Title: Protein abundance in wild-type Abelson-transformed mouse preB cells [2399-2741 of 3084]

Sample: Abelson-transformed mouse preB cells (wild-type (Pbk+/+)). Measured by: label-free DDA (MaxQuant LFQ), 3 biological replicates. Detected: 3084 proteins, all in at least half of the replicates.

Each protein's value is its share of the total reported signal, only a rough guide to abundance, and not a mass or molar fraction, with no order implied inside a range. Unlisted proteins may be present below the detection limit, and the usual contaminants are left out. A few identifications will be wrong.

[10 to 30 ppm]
Aar2 Protein AAR2 homolog
Acaa2 3-ketoacyl-CoA thiolase, mitochondrial
Acap2 Arf-GAP with coiled-coil, ANK repeat and PH domain-containing protein 2
Actr10 Actin-related protein 10
Acy1 Aminoacylase-1
Acyp1 Acylphosphatase-1
Adprs ADP-ribosylhydrolase ARH3
Afg3l1 Mitochondrial inner membrane m-AAA protease component AFG3L1
Alad Delta-aminolevulinic acid dehydratase
Anapc7 Anaphase-promoting complex subunit 7
Ankrd28 Serine/threonine-protein phosphatase 6 regulatory ankyrin repeat subunit A
Anks1a Ankyrin repeat and SAM domain-containing protein 1A
Apip Methylthioribulose-1-phosphate dehydratase
Apoo MICOS complex subunit Mic26
Appl1 DCC-interacting protein 13-alpha
Arid2 AT-rich interactive domain-containing protein 2
Arih1 E3 ubiquitin-protein ligase ARIH1
Arl6ip5 PRA1 family protein 3
Armc6 Armadillo repeat-containing protein 6
Armc8 Armadillo repeat-containing protein 8
Asap1 Arf-GAP with SH3 domain, ANK repeat and PH domain-containing protein 1
Atg4b Cysteine protease ATG4B
Atp13a1 Endoplasmic reticulum transmembrane helix translocase
Atp6v1d V-type proton ATPase subunit D
Atp6v1f V-type proton ATPase subunit F
Atxn2 Ataxin-2
Babam1 BRISC and BRCA1-A complex member 1
Bin2 Bridging integrator 2
Bles03 UPF0696 protein C11orf68 homolog
Brd8 Bromodomain-containing protein 8
Bub1 Mitotic checkpoint serine/threonine-protein kinase BUB1
Capn1 Calpain-1 catalytic subunit
Carnmt1 Carnosine N-methyltransferase
Ccdc6 Coiled-coil domain-containing protein 6
Ccdc9 Coiled-coil domain-containing protein 9
Cdca2 Cell division cycle-associated protein 2
Cdipt CDP-diacylglycerol--inositol 3-phosphatidyltransferase
Cdk5rap3 CDK5 regulatory subunit-associated protein 3
Cdkn2aipnl CDKN2AIP N-terminal-like protein
Cecr2 Chromatin remodeling regulator CECR2
Cenpe Centromere-associated protein E
Champ1 Chromosome alignment-maintaining phosphoprotein 1
Ckap2 Cytoskeleton-associated protein 2
Cmas N-acylneuraminate cytidylyltransferase
Cmtr1 Cap-specific mRNA (nucleoside-2'-O-)-methyltransferase 1
Coro2a Coronin-2A
Creld2 Protein disulfide isomerase Creld2
Ctsz Cathepsin Z
Cwc22 Pre-mRNA-splicing factor CWC22 homolog
Cyp20a1 Cytochrome P450 20A1
Czib CXXC motif containing zinc binding protein
Ddt D-dopachrome decarboxylase
Ddx51 ATP-dependent RNA helicase DDX51
Ddx52 Probable ATP-dependent RNA helicase DDX52
Dgkz/Dgki Diacylglycerol kinase zeta
Dicer1 Endoribonuclease Dicer
Dmap1 DNA methyltransferase 1-associated protein 1
Dnah14 Dynein, axonemal, heavy chain 14
Dnajb6/Dnajb7 DnaJ homolog subfamily B member 6
Dnmt3a DNA (cytosine-5)-methyltransferase 3A
Dpp9 Dipeptidyl peptidase 9
Echdc1 Ethylmalonyl-CoA decarboxylase
Eef2k Eukaryotic elongation factor 2 kinase
Ehbp1l1 EH domain-binding protein 1-like protein 1
Eif4g3 Eukaryotic translation initiation factor 4 gamma 3
Endod1 Endonuclease domain-containing 1 protein
Epm2aip1 EPM2A-interacting protein 1
Eps15 Epidermal growth factor receptor substrate 15
Eri1 3'-5' exoribonuclease 1
Espl1 Separin
Evl Ena/VASP-like protein
Exosc4 Exosome complex component RRP41
Fam114a2 Protein FAM114A2
Fam184a Family with sequence similarity 184, member A
Fat3 Protocadherin Fat 3
Fbxo22 F-box only protein 22
Fis1 Mitochondrial fission 1 protein
Fkbp15 FK506-binding protein 15
Fnbp4 Formin-binding protein 4
Fryl FRY like transcription coactivator
Gale UDP-glucose 4-epimerase
Galk2 N-acetylgalactosamine kinase
Galnt7 N-acetylgalactosaminyltransferase 7
Gatd3 Glutamine amidotransferase-like class 1 domain-containing protein 3, mitochondrial
Gemin4 Gem (Nuclear organelle) associated protein 4
Ghitm Growth hormone-inducible transmembrane protein
Gid8 Glucose-induced degradation protein 8 homolog
Gins3 DNA replication complex GINS protein PSF3
Gmip GEM-interacting protein
Gmppb Mannose-1-phosphate guanylyltransferase catalytic subunit beta
Gmpr2 GMP reductase 2
Golph3l Golgi phosphoprotein 3-like
Gtf3c1 General transcription factor 3C polypeptide 1
Gtf3c3 General transcription factor IIIC, polypeptide 3
Guk1 Guanylate kinase
Helb DNA helicase B
Hgh1 Protein HGH1 homolog
Hsd17b11 Estradiol 17-beta-dehydrogenase 11
Iah1 Isoamyl acetate-hydrolyzing esterase 1 homolog
Impdh1 Inosine-5'-monophosphate dehydrogenase 1
Irf2bp2 Interferon regulatory factor 2-binding protein 2
Irgm1 Immunity-related GTPase family M protein 1
Isg20l2 Interferon-stimulated 20 kDa exonuclease-like 2
Itsn2 Intersectin-2
Jak1 Tyrosine-protein kinase JAK1
Kdm3b Lysine-specific demethylase 3B
Klc1 Kinesin light chain 1
Lactb Serine beta-lactamase-like protein LACTB, mitochondrial
Lamp1 Lysosome-associated membrane glycoprotein 1
Lamp2 Lysosome-associated membrane glycoprotein 2
Lrrc8c Volume-regulated anion channel subunit LRRC8C
Lsm1 U6 snRNA-associated Sm-like protein LSm1
Lypla1 Acyl-protein thioesterase 1
Mad1l1 Mitotic spindle assembly checkpoint protein MAD1
Man2a1 Alpha-mannosidase 2
Mef2d Myocyte-specific enhancer factor 2D
Mia2 Melanoma inhibitory activity protein 2
Mmp14 Matrix metalloproteinase-14
Mnat1 CDK-activating kinase assembly factor MAT1
Morc2a ATPase MORC2A
Mrpl1 Large ribosomal subunit protein uL1m
Mrpl15 Large ribosomal subunit protein uL15m
Mrpl16 Large ribosomal subunit protein uL16m
Mrpl22 Large ribosomal subunit protein uL22m
Mrpl47 Large ribosomal subunit protein uL29m
Mrps17 Small ribosomal subunit protein uS17m
Mrps2 Small ribosomal subunit protein uS2m
Mrps25 Small ribosomal subunit protein mS25
Mrps27 Small ribosomal subunit protein mS27
Mrps34 Small ribosomal subunit protein mS34
Mrps35 Small ribosomal subunit protein mS35
Msra Mitochondrial peptide methionine sulfoxide reductase
Mta3 Metastasis-associated protein MTA3
Mtco1 Cytochrome c oxidase subunit 1
Mtpap Poly(A) RNA polymerase, mitochondrial
Naa30 N-alpha-acetyltransferase 30
Naa35 N-alpha-acetyltransferase 35, NatC auxiliary subunit
Nanp N-acylneuraminate-9-phosphatase
Ncf2 Neutrophil cytosol factor 2
Ndc1 Nucleoporin NDC1
Nedd4l E3 ubiquitin-protein ligase NEDD4-like
Nelfe Negative elongation factor E
Nfs1 Cysteine desulfurase
Nipbl Nipped-B-like protein
Nmral1 NmrA-like family domain-containing protein 1
Nol7 U3 small nucleolar RNA-associated protein NOL7
Nrf1 Nuclear respiratory factor 1
Nsa2 Ribosome biogenesis protein NSA2 homolog
Nsmce4a Non-structural maintenance of chromosomes element 4
Nt5dc1 5'-nucleotidase domain-containing protein 1
Nudt2 Bis(5'-nucleosyl)-tetraphosphatase [asymmetrical]
Nudt3 Diphosphoinositol polyphosphate phosphohydrolase 1
Nuf2 Kinetochore protein Nuf2
Nup35 Nucleoporin NUP35
Oga Protein O-GlcNAcase
Orc4 Origin recognition complex subunit 4
Oxnad1 Oxidoreductase NAD-binding domain-containing protein 1
Palm Paralemmin-1
Pax5/Pax2 Paired box protein Pax-5
Paxbp1 PAX3- and PAX7-binding protein 1
Pcca Propionyl-CoA carboxylase alpha chain, mitochondrial
Pccb Propionyl-CoA carboxylase beta chain, mitochondrial
Pdp2 [Pyruvate dehydrogenase [acetyl-transferring]]-phosphatase 2, mitochondrial
Pdxk Pyridoxal kinase
Pex19 Peroxisomal biogenesis factor 19
Pfdn1 Prefoldin subunit 1
Pgm3 Phosphoacetylglucosamine mutase
Pik3cd Phosphatidylinositol 4,5-bisphosphate 3-kinase catalytic subunit delta isoform
Plcg1 1-phosphatidylinositol 4,5-bisphosphate phosphodiesterase gamma-1
Plxnb2 Plexin-B2
Pml Protein PML
Pnkp Bifunctional polynucleotide phosphatase/kinase
Pnpt1 Polyribonucleotide nucleotidyltransferase 1, mitochondrial
Pole2 DNA polymerase epsilon subunit 2
Pole4 DNA polymerase epsilon subunit 4
Polr1d DNA-directed RNA polymerases I and III subunit RPAC2
Polr1g DNA-directed RNA polymerase I subunit RPA34
Ppm1a Protein phosphatase 1A
Ppp1r2 Protein phosphatase inhibitor 2
Prcc Papillary Renal Cell carcinoma (Translocation-associated)
Prkcd Protein kinase C delta type
Prmt3 Protein arginine N-methyltransferase 3
Ptk2b Protein-tyrosine kinase 2-beta
Pus1 Pseudouridylate synthase 1 homolog
Pxn Paxillin
Qrsl1 Glutamyl-tRNA(Gln) amidotransferase subunit A, mitochondrial
Qtrt2 Queuine tRNA-ribosyltransferase accessory subunit 2
Rad18 E3 ubiquitin-protein ligase RAD18
Rbm42 RNA-binding protein 42
Rdh11 Retinol dehydrogenase 11
Rexo2 Oligoribonuclease, mitochondrial
Rnaseh2a Ribonuclease H2 subunit A
Rprd2 Regulation of nuclear pre-mRNA domain-containing protein 2
Rwdd1 RWD domain-containing protein 1
Scaf4 SR-related and CTD-associated factor 4
Scyl1 N-terminal kinase-like protein
Sec11c Signal peptidase complex catalytic subunit SEC11C
Ska2 SKA complex subunit 2
Skic2 Superkiller complex protein 2
Slc1a4 Neutral amino acid transporter A
Sltm SAFB-like transcription modulator
Smad4 Mothers against decapentaplegic homolog 4
Smc6 Structural maintenance of chromosomes protein 6
Spag9 C-Jun-amino-terminal kinase-interacting protein 4
Spast Spastin
Spn Leukosialin
Stt3b Dolichyl-diphosphooligosaccharide--protein glycosyltransferase subunit STT3B
Stxbp2 Syntaxin-binding protein 2
Sugp1 SURP and G-patch domain-containing protein 1
Surf1 Surfeit locus protein 1
Syf2 Pre-mRNA-splicing factor SYF2
Tapt1 Transmembrane anterior posterior transformation protein 1
Tcirg1 V-type proton ATPase subunit a
Tdp1 Tyrosyl-DNA phosphodiesterase 1
Terf2 Telomeric repeat-binding factor 2
Terf2ip Telomeric repeat-binding factor 2-interacting protein 1
Thoc5 THO complex subunit 5 homolog
Tigar Fructose-2,6-bisphosphatase TIGAR
Timm21 Mitochondrial import inner membrane translocase subunit Tim21
Timmdc1 Complex I assembly factor TIMMDC1, mitochondrial
Tmed7 Transmembrane emp24 domain-containing protein 7
Tmx2 Thioredoxin-related transmembrane protein 2
Top3b DNA topoisomerase 3-beta-1
Trappc3 Trafficking protein particle complex subunit 3
Trmt1 tRNA (guanine(26)-N(2))-dimethyltransferase
Trmt5 tRNA (guanine(37)-N(1))-methyltransferase
Trmt6 tRNA (adenine(58)-N(1))-methyltransferase non-catalytic subunit TRM6
Trmt61a tRNA (adenine(58)-N(1))-methyltransferase catalytic subunit TRMT61A
Tsc22d4 TSC22 domain family protein 4
Ttc5 Tetratricopeptide repeat protein 5
Ttk Dual specificity protein kinase TTK
Twf1 Twinfilin-1
Txnl4a Thioredoxin-like protein 4A
Ube2g2 Ubiquitin-conjugating enzyme E2 G2
Ube2j1 Ubiquitin-conjugating enzyme E2 J1
Vamp4 Vesicle-associated membrane protein 4
Vps33b Vacuolar protein sorting-associated protein 33B
Wdr55 WD repeat-containing protein 55
Wdr74 WD repeat-containing protein 74
Wipi2 WD repeat domain phosphoinositide-interacting protein 2
Wnk1 Serine/threonine-protein kinase WNK1
Xpo4 Exportin-4
Xrcc1 DNA repair protein XRCC1
Yif1b Protein YIF1B
Zcchc8 Zinc finger CCHC domain-containing protein 8
Zdhhc13 Palmitoyltransferase ZDHHC13
Zng1 Zinc-regulated GTPase metalloprotein activator 1
Zranb2 Zinc finger Ran-binding domain-containing protein 2

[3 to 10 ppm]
Alg2 Alpha-1,3/1,6-mannosyltransferase ALG2
Arb2a Cotranscriptional regulator ARB2A
Arfgap1 ADP-ribosylation factor GTPase-activating protein 1
Arhgap15 Rho GTPase-activating protein 15
Arhgap30 Rho GTPase-activating protein 30
Arhgef7 Rho guanine nucleotide exchange factor 7
Arih2 E3 ubiquitin-protein ligase ARIH2
Aup1 Lipid droplet-regulating VLDL assembly factor AUP1
Bcl11a BCL11 transcription factor A
Brd7 Bromodomain-containing protein 7
Ccdc134 Coiled-coil domain-containing protein 134
Ccnb2 G2/mitotic-specific cyclin-B2
Cdc26 Anaphase-promoting complex subunit CDC26
Chlsn Cholesin
Chtf18 Chromosome transmission fidelity protein 18 homolog
Clec2d C-type lectin domain family 2 member D
Clptm1 Putative lipid scramblase CLPTM1
Commd8 COMM domain-containing protein 8
Cox6b1 Cytochrome c oxidase subunit 6B1
Cpox Oxygen-dependent coproporphyrinogen-III oxidase, mitochondrial
Ctnnbl1 Beta-catenin-like protein 1
Ctu2 Cytoplasmic tRNA 2-thiolation protein 2
Dffa DNA fragmentation factor subunit alpha
Dnajc21 DnaJ homolog subfamily C member 21
Dph2 2-(3-amino-3-carboxypropyl)histidine synthase subunit 2
Gak Cyclin-G-associated kinase
Gba1 Lysosomal acid glucosylceramidase
Glb1 Beta-galactosidase
Glg1 Golgi apparatus protein 1
Gpsm3 G-protein-signaling modulator 3
Gss Glutathione synthetase
Hdhd2 Haloacid dehalogenase-like hydrolase domain-containing protein 2
Hmgn5 High mobility group nucleosome-binding domain-containing protein 5
Kdm2a Lysine-specific demethylase 2A
Klc2/Klc4 Kinesin light chain 2
Kpna4 Importin subunit alpha-3
LRWD1 Leucine-rich repeat and WD repeat-containing protein 1
Map4k2 Mitogen-activated protein kinase kinase kinase kinase 2
Mdp1 Magnesium-dependent phosphatase 1
Mpst 3-mercaptopyruvate sulfurtransferase
Mrpl58 Large ribosomal subunit protein mL62
Mtss1 Protein MTSS 1
Napg Gamma-soluble NSF attachment protein
Ncapd3 Condensin-2 complex subunit D3
Ndufaf7 Protein arginine methyltransferase NDUFAF7, mitochondrial
Nfkb1 Nuclear factor NF-kappa-B p105 subunit
Nfyc Nuclear transcription factor Y subunit gamma
Nkx3-2 Homeobox protein Nkx-3.2
Nmd3 60S ribosomal export protein NMD3
Nsun5 28S rRNA (cytosine-C(5))-methyltransferase
Ntmt1 N-terminal Xaa-Pro-Lys N-methyltransferase 1
Nubp2 Cytosolic Fe-S cluster assembly factor NUBP2
Nudt16l1 Tudor-interacting repair regulator protein
Nxn Nucleoredoxin
Pfkm ATP-dependent 6-phosphofructokinase, muscle type
Polr1h DNA-directed RNA polymerase I subunit RPA12
Ppip5k2 Inositol hexakisphosphate and diphosphoinositol-pentakisphosphate kinase 2
Ppp1cc Serine/threonine-protein phosphatase PP1-gamma catalytic subunit
Ppp2r5e Serine/threonine-protein phosphatase 2A 56 kDa regulatory subunit epsilon isoform
Preb Guanine nucleotide-exchange factor SEC12
Psmd10 26S proteasome non-ATPase regulatory subunit 10
Pycard Apoptosis-associated speck-like protein containing a CARD
Q6PIU9 Uncharacterized protein FLJ45252 homolog
Qrich1 Transcriptional regulator QRICH1
Qtrt1 Queuine tRNA-ribosyltransferase catalytic subunit 1
Rbm19 Probable RNA-binding protein 19
Rbm34 RNA-binding protein 34
Ripk1 Receptor-interacting serine/threonine-protein kinase 1
Rngtt mRNA-capping enzyme
Rsrc1 Serine/Arginine-related protein 53
Scrib Protein scribble homolog
Sh2b1 SH2B adapter protein 1
Smg8 Nonsense-mediated mRNA decay factor SMG8
Smyd5 Protein-lysine N-trimethyltransferase SMYD5
Snx17 Sorting nexin-17
Spout1 28S rRNA (uridine-N(3))-methyltransferase
Sqle Squalene monooxygenase
Strn3 Striatin-3
Tap1 Antigen peptide transporter 1
Tars2 Threonine--tRNA ligase, mitochondrial
Tmco1 Calcium load-activated calcium channel
Tsnax Translin-associated protein X
Ttc33 Tetratricopeptide repeat protein 33
Ttf2 Transcription termination factor 2
Tubgcp3 Gamma-tubulin complex component 3
Tut4 Terminal uridylyltransferase 4
Ufl1 E3 UFM1-protein ligase 1
Upf3b UPF3 regulator of nonsense transcripts homolog B (yeast)
Usp3 Ubiquitin carboxyl-terminal hydrolase 3
Vti1b Vesicle transport through interaction with t-SNAREs homolog 1B
Washc2 WASH complex subunit 2
Wdr4 tRNA (guanine-N(7)-)-methyltransferase non-catalytic subunit WDR4
Yrdc Threonylcarbamoyl-AMP synthase
Ythdc1 YTH domain-containing protein 1
Znf830 Zinc finger protein 830